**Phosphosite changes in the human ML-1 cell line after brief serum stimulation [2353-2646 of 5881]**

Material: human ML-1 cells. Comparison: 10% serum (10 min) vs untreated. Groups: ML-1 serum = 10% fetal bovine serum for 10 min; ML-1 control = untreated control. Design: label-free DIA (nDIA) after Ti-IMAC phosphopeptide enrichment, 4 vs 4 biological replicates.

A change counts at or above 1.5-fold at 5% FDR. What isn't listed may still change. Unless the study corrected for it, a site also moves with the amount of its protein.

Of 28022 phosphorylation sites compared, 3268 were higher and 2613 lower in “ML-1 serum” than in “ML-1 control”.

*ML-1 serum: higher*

| gene | site | accession | protein name | fold change |
| --- | --- | --- | --- | --- |
| DENND4C | S1225 | Q5VZ89 | DENN domain-containing protein 4C | 4.5-fold |
| TRIM3 | S454 | O75382 | Tripartite motif-containing protein 3 | 4.5-fold |
| NUCKS1 | S19 | Q9H1E3 | Nuclear ubiquitous casein and cyclin-dependent kinase substrate 1 | 4.5-fold |
| ZFYVE16 | S946 | Q7Z3T8 | Zinc finger FYVE domain-containing protein 16 | 4.5-fold |
| SNX5 | S22 | Q9Y5X3 | Sorting nexin-5 | 4.5-fold |
| RTF1 | S675 | Q92541 | RNA polymerase-associated protein RTF1 homolog | 4.5-fold |
| PCM1 | S93 | Q15154 | Pericentriolar material 1 protein | 4.5-fold |
| CSTF2T | T320 | Q9H0L4 | Cleavage stimulation factor subunit 2 tau variant | 4.5-fold |
| TBC1D2B | S473 | Q9UPU7 | TBC1 domain family member 2B | 4.5-fold |
| RIPK1 | S320 | Q13546 | Receptor-interacting serine/threonine-protein kinase 1 | 4.4-fold |
| RHBDF2 | S328 | Q6PJF5 | Inactive rhomboid protein 2 | 4.4-fold |
| PHLDB2 | S468 | Q86SQ0 | Pleckstrin homology-like domain family B member 2 | 4.4-fold |
| EIF4B | S16 | P23588 | Eukaryotic translation initiation factor 4B | 4.4-fold |
| AKT1S1 | T246 | Q96B36 | Proline-rich AKT1 substrate 1 | 4.4-fold |
| RPS6KB1 | S441 | P23443 | Ribosomal protein S6 kinase beta-1 | 4.4-fold |
| RHBDF1 | T183 | Q96CC6 | Inactive rhomboid protein 1 | 4.4-fold |
| SPEN | T2938 | Q96T58 | Msx2-interacting protein | 4.4-fold |
| TNS1 | S570 | Q9HBL0 | Tensin-1 | 4.4-fold |
| CARMIL1 | S1280 | Q5VZK9 | F-actin-uncapping protein LRRC16A | 4.4-fold |
| BCL3 | S448 | P20749 | B-cell lymphoma 3 protein | 4.4-fold |
| CDH2 | S824 | P19022 | Cadherin-2 | 4.4-fold |
| TNRC6A | S1869 | Q8NDV7 | Trinucleotide repeat-containing gene 6A protein | 4.4-fold |
| JAZF1 | S234 | Q86VZ6 | Juxtaposed with another zinc finger protein 1 | 4.4-fold |
| SIPA1L1 | S1170 | O43166 | Signal-induced proliferation-associated 1-like protein 1 | 4.4-fold |
| GDAP2 | S307 | Q9NXN4 | Ganglioside-induced differentiation-associated protein 2 | 4.4-fold |
| SMCR8 | S489 | Q8TEV9 | Guanine nucleotide exchange protein SMCR8 | 4.4-fold |
| CABLES2 | S269 | Q9BTV7 | CDK5 and ABL1 enzyme substrate 2 | 4.4-fold |
| PRAG1 | S492 | Q86YV5 | Inactive tyrosine-protein kinase PRAG1 | 4.4-fold |
| AHDC1 | T1511 | Q5TGY3 | Transcription factor Gibbin | 4.3-fold |
| SEC16A | Y1009 | O15027 | Protein transport protein Sec16A | 4.3-fold |
| AFDN | T1211 | P55196 | Afadin | 4.3-fold |
| UBXN2B | S66 | Q14CS0 | UBX domain-containing protein 2B | 4.3-fold |
| MAST2 | S204 | Q6P0Q8 | Microtubule-associated serine/threonine-protein kinase 2 | 4.3-fold |
| SSH1 | S812 | Q8WYL5 | Protein phosphatase Slingshot homolog 1 | 4.3-fold |
| TANK | S380 | Q92844 | TRAF family member-associated NF-kappa-B activator | 4.3-fold |
| BCORL1 | S496 | Q5H9F3 | BCL-6 corepressor-like protein 1 | 4.3-fold |
| TASOR2 | S675 | Q5VWN6 | Protein TASOR 2 | 4.3-fold |
| USP36 | S713 | Q9P275 | Ubiquitin carboxyl-terminal hydrolase 36 | 4.3-fold |
| ZDHHC5 | S409 | Q9C0B5 | Palmitoyltransferase ZDHHC5 | 4.3-fold |
| PYGO2 | S48 | Q9BRQ0 | Pygopus homolog 2 | 4.3-fold |
| CIC | S1648 | Q96RK0 | Protein capicua homolog | 4.3-fold |
| IQCJ-SCHIP1 | S406 | B3KU38 | IQCJ-SCHIP1 readthrough transcript protein | 4.3-fold |
| KMT2D | S2726 | O14686 | Histone-lysine N-methyltransferase 2D | 4.3-fold |
| PLD1 | S629 | Q13393 | Phospholipase D1 | 4.3-fold |
| SIK1B | S634 | A0A0B4J2F2 |  | 4.3-fold |
| FRS2 | T138 | Q8WU20 | Fibroblast growth factor receptor substrate 2 | 4.3-fold |
| WIZ | S983 | O95785 | Protein Wiz | 4.3-fold |
| FMNL2 | S677 | Q96PY5 | Formin-like protein 2 | 4.3-fold |
| TJAP1 | S359 | Q5JTD0 | Tight junction-associated protein 1 | 4.3-fold |
| CTNNB1 | S179 | P35222 | Catenin beta-1 | 4.3-fold |
| RHBDF2 | S323 | Q6PJF5 | Inactive rhomboid protein 2 | 4.3-fold |
| HSPB1 | S65 | P04792 | Heat shock protein beta-1 | 4.3-fold |
| PPP1R12B | S29 | O60237 | Protein phosphatase 1 regulatory subunit 12B | 4.3-fold |
| ZC3H11A | S290 | O75152 | Zinc finger CCCH domain-containing protein 11A | 4.3-fold |
| RALGAPB | S369 | Q86X10 | Ral GTPase-activating protein subunit beta | 4.2-fold |
| PLCB3 | S537 | Q01970 | 1-phosphatidylinositol 4,5-bisphosphate phosphodiesterase beta-3 | 4.2-fold |
| RAPH1 | S933 | Q70E73 | Ras-associated and pleckstrin homology domains-containing protein 1 | 4.2-fold |
| CREM | S129 | Q03060 | cAMP-responsive element modulator | 4.2-fold |
| LIN9 | S309 | Q5TKA1 | Protein lin-9 homolog | 4.2-fold |
| TRNP1 | S212 | Q6NT89 | TMF-regulated nuclear protein 1 | 4.2-fold |
| RPS6KA3 | S386 | P51812 | Ribosomal protein S6 kinase alpha-3 | 4.2-fold |
| NFKB2 | S161 | Q00653 | Nuclear factor NF-kappa-B p100 subunit | 4.2-fold |
| ZFYVE16 | S330 | Q7Z3T8 | Zinc finger FYVE domain-containing protein 16 | 4.2-fold |
| NFIA | S265 | Q12857 | Nuclear factor 1 A-type | 4.2-fold |
| AKAP13 | S1486 | Q12802 | A-kinase anchor protein 13 | 4.2-fold |
| CCNT1 | S577 | O60563 | Cyclin-T1 | 4.2-fold |
| ZBTB11 | S511 | O95625 | Zinc finger and BTB domain-containing protein 11 | 4.2-fold |
| PHLDB1 | S578 | Q86UU1 | Pleckstrin homology-like domain family B member 1 | 4.2-fold |
| ARFIP1 | T361 | P53367 | Arfaptin-1 | 4.2-fold |
| LIMCH1 | T317 | Q9UPQ0 | LIM and calponin homology domains-containing protein 1 | 4.2-fold |
| RAI14 | S304 | Q9P0K7 | Ankycorbin | 4.2-fold |
| RASAL2 | S663 | Q9UJF2 | Ras GTPase-activating protein nGAP | 4.2-fold |
| KCTD18 | S393 | Q6PI47 | BTB/POZ domain-containing protein KCTD18 | 4.1-fold |
| PHLDB1 | S51 | Q86UU1 | Pleckstrin homology-like domain family B member 1 | 4.1-fold |
| TOGARAM1 | S990 | Q9Y4F4 | TOG array regulator of axonemal microtubules protein 1 | 4.1-fold |
| GRWD1 | T10 | Q9BQ67 | Glutamate-rich WD repeat-containing protein 1 | 4.1-fold |
| MRTFA | S511 | Q969V6 | Myocardin-related transcription factor A | 4.1-fold |
| RGL3 | S601 | Q3MIN7 | Ral guanine nucleotide dissociation stimulator-like 3 | 4.1-fold |
| CSDC2 | S19 | Q9Y534 | Cold shock domain-containing protein C2 | 4.1-fold |
| KDM3B | S766 | Q7LBC6 | Lysine-specific demethylase 3B | 4.1-fold |
| SPEG | S1988 | Q15772 | Striated muscle preferentially expressed protein kinase | 4.1-fold |
| MTCL1 | S622 | Q9Y4B5 | Microtubule cross-linking factor 1 | 4.1-fold |
| BBX | T578 | Q8WY36 | HMG box transcription factor BBX | 4.1-fold |
| TRAPPC12 | S182 | Q8WVT3 | Trafficking protein particle complex subunit 12 | 4.1-fold |
| HECTD1 | S1517 | Q9ULT8 | E3 ubiquitin-protein ligase HECTD1 | 4.1-fold |
| WASHC2A | S504 | Q641Q2 | WASH complex subunit 2A | 4.1-fold |
| AHNAK2 | S3782 | Q8IVF2 | Protein AHNAK2 | 4.1-fold |
| RAB11FIP1 | S739 | Q6WKZ4 | Rab11 family-interacting protein 1 | 4.1-fold |
| VIM | S72 | P08670 | Vimentin | 4.1-fold |
| NR4A1 | S205 | P22736 | Nuclear receptor subfamily 4immunitygroup A member 1 | 4.1-fold |
| PRRC2B | S1422 | Q5JSZ5 | Protein PRRC2B | 4.1-fold |
| APBA2 | S8 | Q99767 | Amyloid-beta A4 precursor protein-binding family A member 2 | 4.1-fold |
| SIPA1L3 | S1135 | O60292 | Signal-induced proliferation-associated 1-like protein 3 | 4.1-fold |
| KANSL1 | S820 | Q7Z3B3 | KAT8 regulatory NSL complex subunit 1 | 4.1-fold |
| KIAA1671 | T1179 | Q9BY89 | Uncharacterized protein KIAA1671 | 4.1-fold |
| AGO1 | S832 | Q9UL18 | Protein argonaute-1 | 4.1-fold |
| RAI1 | T1068 | Q7Z5J4 | Retinoic acid-induced protein 1 | 4.1-fold |
| SH2B1 | S376 | Q9NRF2 | SH2B adapter protein 1 | 4.1-fold |
| NCOR2 | S67 | Q9Y618 | Nuclear receptor corepressor 2 | 4.1-fold |
| NFIB | S364 | O00712 | Nuclear factor 1 B-type | 4.1-fold |
| BDP1 | S2044 | A6H8Y1 | Transcription factor TFIIIB component B'' homolog | 4.1-fold |
| CASKIN2 | S471 | Q8WXE0 | Caskin-2 | 4.1-fold |
| DUSP16 | S446 | Q9BY84 | Dual specificity protein phosphatase 16 | 4.1-fold |
| TMPO | T26 | P42166 | Lamina-associated polypeptide 2, isoform alpha | 4.1-fold |
| SENP3 | S44 | Q9H4L4 | Sentrin-specific protease 3 | 4.1-fold |
| HOXC4 | S68 | P09017 | Homeobox protein Hox-C4 | 4.1-fold |
| SPATS2L | S159 | Q9NUQ6 | SPATS2-like protein | 4.1-fold |
| WDR33 | S1219 | Q9C0J8 | pre-mRNA 3' end processing protein WDR33 | 4.1-fold |
| MN1 | S373 | Q10571 | Transcriptional activator MN1 | 4.1-fold |
| UBE2T | S184 | Q9NPD8 | Ubiquitin-conjugating enzyme E2 T | 4-fold |
| TCF12 | S142 | Q99081 | Transcription factor 12 | 4-fold |
| DCTN4 | S196 | Q9UJW0 | Dynactin subunit 4 | 4-fold |
| MTDH | S494 | Q86UE4 | Protein LYRIC | 4-fold |
| SIMC1 | T69 | Q8NDZ2 | SUMO-interacting motif-containing protein 1 | 4-fold |
| STOX2 | S886 | Q9P2F5 | Storkhead-box protein 2 | 4-fold |
| RBPMS | T118 | Q93062 | RNA-binding protein with multiple splicing | 4-fold |
| RBM15B | S504 | Q8NDT2 | Putative RNA-binding protein 15B | 4-fold |
| PHACTR4 | S427 | Q8IZ21 | Phosphatase and actin regulator 4 | 4-fold |
| ACTA2 | T68 | P62736 | Actin, aortic smooth muscle | 4-fold |
| IRS2 | S1174 | Q9Y4H2 | Insulin receptor substrate 2 | 4-fold |
| UBAP1 | S146 | Q9NZ09 | Ubiquitin-associated protein 1 | 4-fold |
| AHCTF1 | S1250 | Q8WYP5 | Protein ELYS | 4-fold |
| RHBDF2 | S325 | Q6PJF5 | Inactive rhomboid protein 2 | 4-fold |
| USP54 | S1163 | Q70EL1 | Ubiquitin carboxyl-terminal hydrolase 54 | 4-fold |
| PHF3 | S1758 | Q92576 | PHD finger protein 3 | 4-fold |
| TSSC4 | S93 | Q9Y5U2 | U5 small nuclear ribonucleoprotein TSSC4 | 4-fold |
| SAV1 | S90 | Q9H4B6 | Protein salvador homolog 1 | 4-fold |
| NEO1 | S1272 | Q92859 | Neogenin | 4-fold |
| ELK3 | S250 | P41970 | ETS domain-containing protein Elk-3 | 4-fold |
| ABL1 | T852 | P00519 | Tyrosine-protein kinase ABL1 | 4-fold |
| SZT2 | S2136 | Q5T011 | KICSTOR complex protein SZT2 | 4-fold |
| PIK3R2 | S263 | O00459 | Phosphatidylinositol 3-kinase regulatory subunit beta | 4-fold |
| MAST2 | S209 | Q6P0Q8 | Microtubule-associated serine/threonine-protein kinase 2 | 4-fold |
| KIF15 | S1141 | Q9NS87 | Kinesin-like protein KIF15 | 3.9-fold |
| DCAF10 | S36 | Q5QP82 | DDB1- and CUL4-associated factor 10 | 3.9-fold |
| MTDH | S311 | Q86UE4 | Protein LYRIC | 3.9-fold |
| NANOS1 | S152 | Q8WY41 | Nanos homolog 1 | 3.9-fold |
| ATP8A2 | S23 | Q9NTI2 | Phospholipid-transporting ATPase IB | 3.9-fold |
| CARD6 | S119 | Q9BX69 | Caspase recruitment domain-containing protein 6 | 3.9-fold |
| TNKS1BP1 | T131 | Q9C0C2 | 182 kDa tankyrase-1-binding protein | 3.9-fold |
| TRIM27 | S173 | P14373 | Zinc finger protein RFP | 3.9-fold |
| ARHGAP21 | S1713 | Q5T5U3 | Rho GTPase-activating protein 21 | 3.9-fold |
| INPPL1 | S1176 | O15357 | Phosphatidylinositol 3,4,5-trisphosphate 5-phosphatase 2 | 3.9-fold |
| MYCBP2 | S2334 | O75592 | E3 ubiquitin-protein ligase MYCBP2 | 3.9-fold |
| PHLDB1 | S453 | Q86UU1 | Pleckstrin homology-like domain family B member 1 | 3.9-fold |
| MCRS1 | S108 | Q96EZ8 | Microspherule protein 1 | 3.9-fold |
| BLTP1 | S4369 | Q2LD37 | Bridge-like lipid transfer protein family member 1 | 3.9-fold |

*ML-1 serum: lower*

| gene | residue | protein id | protein name | fold change |
| --- | --- | --- | --- | --- |
| ANAPC1 | S731 | Q9H1A4 | Anaphase-promoting complex subunit 1 | 3.4-fold |
| RNF19A | S69 | Q9NV58 | E3 ubiquitin-protein ligase RNF19A | 3.4-fold |
| NCOR2 | S121 | Q9Y618 | Nuclear receptor corepressor 2 | 3.4-fold |
| C2CD4C | S273 | Q8TF44 | C2 calcium-dependent domain-containing protein 4C | 3.4-fold |
| BRAF | S750 | P15056 | Serine/threonine-protein kinase B-raf | 3.4-fold |
| MINK1 | T809 | Q8N4C8 | Misshapen-like kinase 1 | 3.4-fold |
| IGDCC4 | S1238 | Q8TDY8 | Immunoglobulin superfamily DCC subclass member 4 | 3.4-fold |
| RHBDF2 | S129 | Q6PJF5 | Inactive rhomboid protein 2 | 3.4-fold |
| NPAS3 | T4 | Q8IXF0 | Neuronal PAS domain-containing protein 3 | 3.4-fold |
| RHBDF2 | S117 | Q6PJF5 | Inactive rhomboid protein 2 | 3.4-fold |
| ARHGEF17 | S914 | Q96PE2 | Rho guanine nucleotide exchange factor 17 | 3.4-fold |
| CAMK2B | S280 | Q13554 | Calcium/calmodulin-dependent protein kinase type II subunit beta | 3.4-fold |
| TNS1 | S1032 | Q9HBL0 | Tensin-1 | 3.4-fold |
| RCC1 | S336 | P18754 | Regulator of chromosome condensation | 3.4-fold |
| CCAR2 | S627 | Q8N163 | Cell cycle and apoptosis regulator protein 2 | 3.4-fold |
| GPHN | T286 | Q9NQX3 | Gephyrin | 3.4-fold |
| PEAK1 | S1081 | Q9H792 | Inactive tyrosine-protein kinase PEAK1 | 3.4-fold |
| USP54 | S1164 | Q70EL1 | Ubiquitin carboxyl-terminal hydrolase 54 | 3.3-fold |
| NOTCH2 | S2081 | Q04721 | Neurogenic locus notch homolog protein 2 | 3.3-fold |
| MEF2A | S235 | Q02078 | Myocyte-specific enhancer factor 2A | 3.3-fold |
| RAPGEF2 | S930 | Q9Y4G8 | Rap guanine nucleotide exchange factor 2 | 3.3-fold |
| KCNH2 | S1029 | Q12809 | Voltage-gated inwardly rectifying potassium channel KCNH2 | 3.3-fold |
| ANAPC2 | S218 | Q9UJX6 | Anaphase-promoting complex subunit 2 | 3.3-fold |
| UNC5C | S516 | O95185 | Netrin receptor UNC5C | 3.3-fold |
| BDKRB2 | T369 | P30411 | B2 bradykinin receptor | 3.3-fold |
| PYM1 | S64 | Q9BRP8 | Partner of Y14 and mago | 3.3-fold |
| BAIAP2L2 | S461 | Q6UXY1 | BAR/IMD domain-containing adapter protein 2-like 2 | 3.3-fold |
| PARD3 | S1196 | Q8TEW0 | Partitioning defective 3 homolog | 3.3-fold |
| CAMSAP1 | S431 | Q5T5Y3 | Calmodulin-regulated spectrin-associated protein 1 | 3.3-fold |
| CDC25B | S323 | P30305 | M-phase inducer phosphatase 2 | 3.3-fold |
| HPS5 | S534 | Q9UPZ3 | BLOC-2 complex member HPS5 | 3.3-fold |
| PCDH9 | S957 | Q9HC56 | Protocadherin-9 | 3.3-fold |
| SIPA1L1 | S1412 | O43166 | Signal-induced proliferation-associated 1-like protein 1 | 3.3-fold |
| LRP6 | S1444 | O75581 | Low-density lipoprotein receptor-related protein 6 | 3.3-fold |
| AHNAK2 | S1841 | Q8IVF2 | Protein AHNAK2 | 3.3-fold |
| ENSA | S67 | O43768 | Alpha-endosulfine | 3.3-fold |
| PHACTR4 | T226 | Q8IZ21 | Phosphatase and actin regulator 4 | 3.3-fold |
| CCDC120 | S331 | Q96HB5 | Coiled-coil domain-containing protein 120 | 3.3-fold |
| KIF26B | S1016 | Q2KJY2 | Kinesin-like protein KIF26B | 3.3-fold |
| ADGRL1 | S1387 | O94910 | Adhesion G protein-coupled receptor L1 | 3.3-fold |
| CKAP2 | S602 | Q8WWK9 | Cytoskeleton-associated protein 2 | 3.3-fold |
| MFF | S172 | Q9GZY8 | Mitochondrial fission factor | 3.3-fold |
| TNRC6A | S1503 | Q8NDV7 | Trinucleotide repeat-containing gene 6A protein | 3.3-fold |
| KIDINS220 | S1718 | Q9ULH0 | Kinase D-interacting substrate of 220 kDa | 3.3-fold |
| MAP3K11 | S748 | Q16584 | Mitogen-activated protein kinase kinase kinase 11 | 3.3-fold |
| TANC2 | S5 | Q9HCD6 | Protein TANC2 | 3.3-fold |
| MEF2D | S450 | Q14814 | Myocyte-specific enhancer factor 2D | 3.3-fold |
| ZYX | S259 | Q15942 | Zyxin | 3.3-fold |
| WDR43 | T321 | Q15061 | WD repeat-containing protein 43 | 3.3-fold |
| HMGA1 | S49 | P17096 | High mobility group protein HMG-I/HMG-Y | 3.3-fold |
| MYO9A | S2464 | B2RTY4 | Unconventional myosin-IXa | 3.3-fold |
| BCL9L | S21 | Q86UU0 | B-cell CLL/lymphoma 9-like protein | 3.3-fold |
| RAB7A | T58 | P51149 | Ras-related protein Rab-7a | 3.3-fold |
| AHNAK2 | S4472 | Q8IVF2 | Protein AHNAK2 | 3.2-fold |
| TJP2 | S978 | Q9UDY2 | Tight junction protein 2 | 3.2-fold |
| DISP2 | S107 | A7MBM2 | Protein dispatched homolog 2 | 3.2-fold |
| TAGLN2 | S185 | P37802 | Transgelin-2 | 3.2-fold |
| ZNF532 | S418 | Q9HCE3 | Zinc finger protein 532 | 3.2-fold |
| CASK | S51 | O14936 | Peripheral plasma membrane protein CASK | 3.2-fold |
| PRKDC | S842 | P78527 | DNA-dependent protein kinase catalytic subunit | 3.2-fold |
| ARHGEF35 | S445 | A5YM69 | Rho guanine nucleotide exchange factor 35 | 3.2-fold |
| CC2D1A | S292 | Q6P1N0 | Coiled-coil and C2 domain-containing protein 1A | 3.2-fold |
| LZTS1 | S209 | Q9Y250 | Leucine zipper putative tumor suppressor 1 | 3.2-fold |
| BAG6 | T350 | P46379 | Large proline-rich protein BAG6 | 3.2-fold |
| MAST3 | S32 | O60307 | Microtubule-associated serine/threonine-protein kinase 3 | 3.2-fold |
| MIER1 | S488 | Q8N108 | Mesoderm induction early response protein 1 | 3.2-fold |
| DENND2B | S76 | P78524 | DENN domain-containing protein 2B | 3.2-fold |
| TRIM25 | S546 | Q14258 | E3 ubiquitin/ISG15 ligase TRIM25 | 3.2-fold |
| TNS1 | S1504 | Q9HBL0 | Tensin-1 | 3.2-fold |
| MYO9A | S2425 | B2RTY4 | Unconventional myosin-IXa | 3.2-fold |
| CAMSAP1 | S575 | Q5T5Y3 | Calmodulin-regulated spectrin-associated protein 1 | 3.2-fold |
| PTBP1 | S485 | P26599 | Polypyrimidine tract-binding protein 1 | 3.2-fold |
| NAV2 | S1582 | Q8IVL1 | Neuron navigator 2 | 3.2-fold |
| TRPM7 | S1476 | Q96QT4 | Transient receptor potential cation channel subfamily M member 7 | 3.2-fold |
| ZDHHC8 | S661 | Q9ULC8 | Palmitoyltransferase ZDHHC8 | 3.2-fold |
| KLHL36 | S17 | Q8N4N3 | Kelch-like protein 36 | 3.2-fold |
| LMNB2 | S497 | Q03252 | Lamin-B2 | 3.2-fold |
| BAIAP2L2 | S429 | Q6UXY1 | BAR/IMD domain-containing adapter protein 2-like 2 | 3.2-fold |
| NHSL3 | T531 | Q9P206 | NHS-like protein 3 | 3.2-fold |
| PCDH1 | S973 | Q08174 | Protocadherin-1 | 3.2-fold |
| PTPRA | S204 | P18433 | Receptor-type tyrosine-protein phosphatase alpha | 3.2-fold |
| SMG7 | S520 | Q92540 | Nonsense-mediated mRNA decay factor SMG7 | 3.2-fold |
| AMOTL2 | S236 | Q9Y2J4 | Angiomotin-like protein 2 | 3.2-fold |
| ARAP1 | S497 | Q96P48 | Arf-GAP with Rho-GAP domain, ANK repeat and PH domain-containing protein 1 | 3.2-fold |
| TBKBP1 | S365 | A7MCY6 | TANK-binding kinase 1-binding protein 1 | 3.2-fold |
| DLG5 | S932 | Q8TDM6 | Disks large homolog 5 | 3.2-fold |
| PHLDB2 | S245 | Q86SQ0 | Pleckstrin homology-like domain family B member 2 | 3.2-fold |
| SZT2 | S1386 | Q5T011 | KICSTOR complex protein SZT2 | 3.2-fold |
| CDC6 | S74 | Q99741 | Cell division control protein 6 homolog | 3.2-fold |
| ARHGAP17 | S667 | Q68EM7 | Rho GTPase-activating protein 17 | 3.2-fold |
| JPH2 | T490 | Q9BR39 | Junctophilin-2 | 3.1-fold |
| JPH2 | S486 | Q9BR39 | Junctophilin-2 | 3.1-fold |
| PNPO | S165 | Q9NVS9 | Pyridoxine-5'-phosphate oxidase | 3.1-fold |
| ZBTB21 | S422 | Q9ULJ3 | Zinc finger and BTB domain-containing protein 21 | 3.1-fold |
| WDR62 | S1228 | O43379 | WD repeat-containing protein 62 | 3.1-fold |
| LRP10 | T583 | Q7Z4F1 | Low-density lipoprotein receptor-related protein 10 | 3.1-fold |
| WDCP | S299 | Q9H6R7 | WD repeat and coiled-coil-containing protein | 3.1-fold |
| NHSL1 | S198 | Q5SYE7 | NHS-like protein 1 | 3.1-fold |
| STT3B | S29 | Q8TCJ2 | Dolichyl-diphosphooligosaccharide--protein glycosyltransferase subunit STT3B | 3.1-fold |
| NFATC4 | S221 | Q14934 | Nuclear factor of activated T-cells, cytoplasmic 4 | 3.1-fold |
| LMOD1 | S555 | P29536 | Leiomodin-1 | 3.1-fold |
| RICTOR | S1313 | Q6R327 | Rapamycin-insensitive companion of mTOR | 3.1-fold |
| TFG | T393 | Q92734 | Protein TFG | 3.1-fold |
| GBF1 | S1345 | Q92538 | Golgi-specific brefeldin A-resistance guanine nucleotide exchange factor 1 | 3.1-fold |
| NHSL2 | S419 | Q5HYW2 | NHS-like protein 2 | 3.1-fold |
| PPP1R9A | S845 | Q9ULJ8 | Neurabin-1 | 3.1-fold |
| PLS3 | S293 | P13797 | Plastin-3 | 3.1-fold |
| FOXC1 | S521 | Q12948 | Forkhead box protein C1 | 3.1-fold |
| SRRM2 | S2155 | Q9UQ35 | Serine/arginine repetitive matrix protein 2 | 3.1-fold |
| RASAL2 | S641 | Q9UJF2 | Ras GTPase-activating protein nGAP | 3.1-fold |
| FKBP15 | S320 | Q5T1M5 | FK506-binding protein 15 | 3.1-fold |
| PARP1 | S277 | P09874 | Poly [ADP-ribose] polymerase 1 | 3.1-fold |
| ZDHHC5 | S415 | Q9C0B5 | Palmitoyltransferase ZDHHC5 | 3.1-fold |
| RASAL2 | T755 | Q9UJF2 | Ras GTPase-activating protein nGAP | 3.1-fold |
| SEC16A | S122 | O15027 | Protein transport protein Sec16A | 3.1-fold |
| ARHGAP12 | S103 | Q8IWW6 | Rho GTPase-activating protein 12 | 3.1-fold |
| RPS6KA3 | S369 | P51812 | Ribosomal protein S6 kinase alpha-3 | 3.1-fold |
| TBC1D9B | S432 | Q66K14 | TBC1 domain family member 9B | 3.1-fold |
| PLRG1 | S391 | O43660 | Pleiotropic regulator 1 | 3.1-fold |
| TBKBP1 | S393 | A7MCY6 | TANK-binding kinase 1-binding protein 1 | 3.1-fold |
| FARP1 | T525 | Q9Y4F1 | FERM, ARHGEF and pleckstrin domain-containing protein 1 | 3.1-fold |
| CDC42 | T108 | P60953 | Cell division control protein 42 homolog | 3-fold |
| RBM12 | S422 | Q9NTZ6 | RNA-binding protein 12 | 3-fold |
| AHDC1 | S1095 | Q5TGY3 | Transcription factor Gibbin | 3-fold |
| ARHGAP32 | S1220 | A7KAX9 | Rho GTPase-activating protein 32 | 3-fold |
| TNRC18 | S333 | O15417 | Trinucleotide repeat-containing gene 18 protein | 3-fold |
| MAP1A | S605 | P78559 | Microtubule-associated protein 1A | 3-fold |
| CSDC2 | S47 | Q9Y534 | Cold shock domain-containing protein C2 | 3-fold |
| FARP1 | S408 | Q9Y4F1 | FERM, ARHGEF and pleckstrin domain-containing protein 1 | 3-fold |
| NF2 | S10 | P35240 | Merlin | 3-fold |
| NCK2 | S90 | O43639 | Cytoplasmic protein NCK2 | 3-fold |
| CASP4 | S83 | P49662 | Caspase-4 | 3-fold |
| PPFIBP1 | S636 | Q86W92 | Liprin-beta-1 | 3-fold |
| EEF2K | S72 | O00418 | Eukaryotic elongation factor 2 kinase | 3-fold |
| TAB3 | S385 | Q8N5C8 | TGF-beta-activated kinase 1 and MAP3K7-binding protein 3 | 3-fold |
| POLA2 | T130 | Q14181 | DNA polymerase alpha subunit B | 3-fold |
| NME3 | S142 | Q13232 | Nucleoside diphosphate kinase 3 | 3-fold |
| TLN1 | S604 | Q9Y490 | Talin-1 | 3-fold |
| PLEKHG5 | S846 and/or S851 and/or S855 | O94827 | Pleckstrin homology domain-containing family G member 5 | 3-fold |
| NIBAN1 | S622 | Q9BZQ8 | Protein Niban 1 | 3-fold |
| PTPN13 | S2032 | Q12923 | Tyrosine-protein phosphatase non-receptor type 13 | 3-fold |
| NHSL3 | S327 | Q9P206 | NHS-like protein 3 | 3-fold |
| MKI67 | S1861 | P46013 | Proliferation marker protein Ki-67 | 3-fold |
| FGD6 | S410 | Q6ZV73 | FYVE, RhoGEF and PH domain-containing protein 6 | 3-fold |
| TPD52L1 | S131 | Q16890 | Tumor protein D53 | 3-fold |
| RPS6KA6 | S372 | Q9UK32 | Ribosomal protein S6 kinase alpha-6 | 3-fold |
| NECTIN2 | S445 | Q92692 | Nectin-2 | 3-fold |